## Drosophila melanogaster Fim (FI19014p1)

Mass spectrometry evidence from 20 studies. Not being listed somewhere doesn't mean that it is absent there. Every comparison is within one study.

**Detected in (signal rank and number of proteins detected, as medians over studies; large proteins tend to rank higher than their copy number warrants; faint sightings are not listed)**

- S2R+ cells; no. 36 of 4200 (1 study)
- midgut; no. 43 of 1400 (3 studies, 31 to 140)
- prepupa; no. 430 of 6900 (1 study)
- S2 cells; no. 250 of 1400 (1 study)
- S2 cells (Drosophila melanogaster with Cricket paralysis virus); no. 260 of 1400 (1 study)
- larva; no. 560 of 5100 (2 studies, 320 to 790)
- testis; no. 760 of 5700 (1 study)
- whole body; no. 590 of 3100 (3 studies, 420 to 690)
- head; no. 770 of 5300 (3 studies, 610 to 920)
- trachea; no. 430 of 700 (1 study)
- flight muscle; no. 840 of 2200 (1 study)
- embryo; no. 830 of 1600 (1 study)
- male accessory gland; no. 1100 of 1600 (1 study)

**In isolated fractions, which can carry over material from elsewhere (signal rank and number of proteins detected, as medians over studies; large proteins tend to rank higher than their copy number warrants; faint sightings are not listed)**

- S2 cells, lipid droplets; no. 32 of 4100 (1 study)
- L2-4 cells, cytoplasm; no. 130 of 3300 (1 study)
- L2-4 cells, membranes; no. 180 of 3900 (1 study)
- L2-4 cells, soluble nuclear extract; no. 240 of 3800 (1 study)
- L2-4 cells, chromatin; no. 320 of 3400 (1 study)
- L2-4 cells, final pellet; no. 380 of 3300 (1 study)

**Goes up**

- dissected guts of adult male Drosophila melanogaster; P. entomophila infection (6 h) vs uninfected: 1.7x (n=5)
- dissected guts of adult male Drosophila melanogaster; P. entomophila infection (16 h) vs uninfected: 1.7x (n=5)
- dissected guts of adult female Drosophila melanogaster; P. entomophila infection (16 h) vs uninfected: 2.2x (n=5)

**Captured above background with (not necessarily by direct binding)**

- NeutrAvidin pull-downs of biotinylated proteins from fat body of Drosophila melanogaster larvae 0 h after wing imaginal disc ablation; cytosolic V5-TurboID vs lacZ without TurboID: 19x (n=3)